PGM5 – Uncharacterized protein in Cavia porcellus

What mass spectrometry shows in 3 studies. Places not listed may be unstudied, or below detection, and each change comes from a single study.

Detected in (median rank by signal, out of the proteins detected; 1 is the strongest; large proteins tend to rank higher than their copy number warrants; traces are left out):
• sclera	rank 650 of 6100 (1 study)
• cochlea	rank 870 of 1300 (1 study)
• choroid	rank 2000 of 6700 (1 study)

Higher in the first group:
• left ventricle free wall of guinea pig hearts; aortic constriction plus isoproterenol heart failure vs sham control: 1.5× (n=4)